Title: Cuticle collagen 1 (sqt-3) in Caenorhabditis elegans

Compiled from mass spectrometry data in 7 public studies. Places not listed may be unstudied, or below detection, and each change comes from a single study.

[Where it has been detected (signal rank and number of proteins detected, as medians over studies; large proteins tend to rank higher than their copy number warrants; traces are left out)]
embryo	no. 660 of 1900 (1 study)
whole animal	no. 1800 of 4300 (1 study)
L4 larva	no. 2700 of 6000 (1 study)
larva	no. 2100 of 3300 (1 study)

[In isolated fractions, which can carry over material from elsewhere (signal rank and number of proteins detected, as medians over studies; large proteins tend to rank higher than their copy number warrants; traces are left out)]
L4 larva, mitochondria	no. 1500 of 5900 (1 study)

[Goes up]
ufd-3 mutant vs wild type [whole Caenorhabditis elegans worms]: 1.9-fold (n=3)
tif-1A RNAi vs control RNAi at adult day 12 [whole adult Caenorhabditis elegans worms fed E. coli HT115]: quantified only in tif-1A day 12 (n=5)

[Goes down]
UV-B (60 mJ/cm2, 6 h) vs mock treatment [whole L1 larvae of Caenorhabditis elegans (wild type N2)]: 5.4-fold (n=5)
UV-B (60 mJ/cm2, 6 h) vs mock treatment [whole L1 larvae of Caenorhabditis elegans lin-52(n771) mutants]: 3.1-fold (n=5)